**ZNF630 (Zinc finger protein 630) in Homo sapiens**

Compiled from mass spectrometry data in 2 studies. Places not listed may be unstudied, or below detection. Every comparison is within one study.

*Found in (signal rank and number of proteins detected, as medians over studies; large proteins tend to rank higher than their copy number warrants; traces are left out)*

HFFF2 cells (Homo sapiens with Human betaherpesvirus 5) | #4700 of 6800 (1 study)
trophectoderm-like cells | #5500 of 8600 (1 study)

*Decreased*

2% DMSO vs N2B27 medium without DMSO [human naive pluripotent stem cells differentiated in 2D culture toward trophectoderm]: 1.9-fold